## Rattus norvegicus Dazl, Deleted in azoospermia-like

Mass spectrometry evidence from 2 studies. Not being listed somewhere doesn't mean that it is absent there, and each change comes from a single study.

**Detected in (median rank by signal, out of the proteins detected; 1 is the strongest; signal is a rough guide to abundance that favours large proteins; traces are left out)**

• testis  no. 1700 of 5600 (1 study)
• spermatocytes  no. 2200 of 4300 (1 study)
• spermatids  no. 2500 of 4200 (1 study)
• Sertoli cells  no. 3000 of 4400 (1 study)

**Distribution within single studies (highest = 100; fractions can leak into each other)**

• testis 100, kidney 14

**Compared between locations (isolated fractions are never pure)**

• Rattus norvegicus; testis vs kidney: 7.1-fold higher (n=4)